Title: Tyrosine-protein phosphatase (SAOUHSC_00116), Staphylococcus aureus

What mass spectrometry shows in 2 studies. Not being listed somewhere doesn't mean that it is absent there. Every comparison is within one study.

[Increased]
sorafenib-resistant isolate (3rd) vs wild type [Staphylococcus aureus NCTC 8325 cells grown in B medium]: 3.3x (n=4)

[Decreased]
monensin-resistant mutant 1 vs susceptible parent strain [Staphylococcus aureus USA300 JE2 strains grown in Mueller-Hinton broth]: 2x (n=2)
monensin-resistant mutant 2 vs susceptible parent strain [Staphylococcus aureus USA300 JE2 strains grown in Mueller-Hinton broth]: 7.3x (n=2)
monensin-resistant mutant 3 vs susceptible parent strain [Staphylococcus aureus USA300 JE2 strains grown in Mueller-Hinton broth]: 7.8x (n=2)
monensin-resistant mutant 4 vs susceptible parent strain [Staphylococcus aureus USA300 JE2 strains grown in Mueller-Hinton broth]: 3.1x (n=2)